Polar metabolites in normal human liver tissue

Pieces of normal human liver were homogenized in cold methanol and split into a polar and a lipid phase. The polar phase was run by liquid chromatography–mass spectrometry against a targeted panel of amino acids, sugar phosphates, organic acids and small nitrogen compounds. This tissue was the healthy reference in a study comparing human liver with steatohepatitis and engineered fatty liver tissue built from SIRT1-knockdown stem-cell-derived hepatocytes.

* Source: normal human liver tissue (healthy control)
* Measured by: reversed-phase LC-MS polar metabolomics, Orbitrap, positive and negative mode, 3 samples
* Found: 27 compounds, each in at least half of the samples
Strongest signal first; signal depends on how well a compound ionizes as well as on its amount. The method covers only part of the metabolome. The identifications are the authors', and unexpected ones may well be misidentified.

1. Adenosine
2. Lactic acid
3. Leucine
4. Glucose 6-phosphate
5. Tryptophan
6. Valine
7. Histidine
8. CAR 2:0
9. Glutamic acid
10. Fumaric acid
11. Hexose
12. Creatinine
13. Alanine
14. Lysine
15. Glutamine
16. Aspartic acid
17. Itaconic acid
18. cis-Aconitic acid
19. Tyrosine
20. Succinic acid
21. Pyruvic acid
22. Ornithine
23. Fructose 1,6-bisphosphate
24. Methionine
25. Serine
26. 2-Oxoglutaric acid
27. Arginine

The panel covers glycolytic intermediates (glucose 6-phosphate, fructose 1,6-bisphosphate, pyruvate, lactate), TCA-cycle acids (cis-aconitate, 2-oxoglutarate, succinate, fumarate) and most amino acids, with adenosine, lactic acid and leucine giving the strongest signals. Compounds ionize with very different efficiency, so a signal ranking is not a ranking by concentration. Itaconic acid, a metabolite made mainly by activated macrophages, is detected at a low level.